## STX12, Syntaxin 12 in Canis lupus [E2RT32]

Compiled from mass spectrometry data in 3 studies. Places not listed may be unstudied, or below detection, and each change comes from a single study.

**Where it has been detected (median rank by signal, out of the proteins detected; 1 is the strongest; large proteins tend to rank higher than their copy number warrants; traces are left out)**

- endothelial colony-forming cells — rank 3000 of 7200 (1 study)

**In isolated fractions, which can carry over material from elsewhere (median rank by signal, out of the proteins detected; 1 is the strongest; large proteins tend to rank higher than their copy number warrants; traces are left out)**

- distal colon, mucus — rank 1100 of 3600 (1 study)

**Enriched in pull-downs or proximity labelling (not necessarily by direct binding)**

- streptavidin pull-downs of APEX2 proximity-labelled proteins from MDCK-II cells | Pals1-APEX2-EGFP with H2O2 (0 min) vs no-peroxide control | quantified only in Pals1 0 min (n=3)